# Canis lupus HS1BP3 – HCLS1 binding protein 3

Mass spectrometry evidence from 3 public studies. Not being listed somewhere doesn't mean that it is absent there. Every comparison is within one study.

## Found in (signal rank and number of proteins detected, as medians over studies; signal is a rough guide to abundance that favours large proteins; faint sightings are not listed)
endothelial colony-forming cells	no. 1900 of 7200 (1 study)
mammary tumor	no. 1400 of 2000 (1 study)

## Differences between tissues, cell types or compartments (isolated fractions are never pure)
gastrointestinal mucus from dogs; duodenum vs stomach: quantified only in Stomach (n=2)